# Nphs2 (Podocin), Mus musculus

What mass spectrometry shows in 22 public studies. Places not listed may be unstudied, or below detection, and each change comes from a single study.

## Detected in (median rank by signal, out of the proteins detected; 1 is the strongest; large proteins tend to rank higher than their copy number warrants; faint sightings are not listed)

- podocytes: #28 of 3500 (1 study)
- kidney glomerulus: #69 of 8800 (1 study)
- glomeruli: #91 of 9700 (1 study)
- glomerulus: #280 of 4200 (5 studies, 160 to 350)
- mesangial cells: #860 of 3500 (1 study)
- glomerular endothelial cells: #1700 of 4000 (1 study)
- kidney tubules: #2700 of 6100 (2 studies, 2600 to 2800)
- kidney: #3700 of 5800 (13 studies, middle half 2800 to 4000)
- brain: #5800 of 11000 (1 study)

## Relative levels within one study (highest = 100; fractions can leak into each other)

- podocytes 100, mesangial cells 3, glomerular endothelial cells 1
- kidney 100, brain 69, liver 24

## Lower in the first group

- isolated glomeruli of mice; anti-THSD7A IgG vs control IgG, in wild-type mice: 1.7× (n=7)

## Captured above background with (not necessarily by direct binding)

- chromatin immunoprecipitates from formaldehyde-crosslinked kidney of C57BL/6N mice; CLOCK pull-down vs IgG control, ZT4: quantified only in CLOCK ZT4 (n=4)

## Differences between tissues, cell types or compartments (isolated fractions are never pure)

- Mus musculus; kidney vs brain: 1.4× higher (n=2)
- Mus musculus nuclear extract; kidney vs liver, ZT4: quantified only in Kidney ZT4 (n=3)
- Mus musculus nuclear extract; kidney vs liver, ZT7: quantified only in Kidney ZT7 (n=3)
- Mus musculus nuclear extract; kidney vs liver, ZT10: quantified only in Kidney ZT10 (n=3)
- Mus musculus; liver vs brain: 2.8× lower (n=2)
- Mus musculus; podocytes vs endothelial cells: 110× higher (n=5)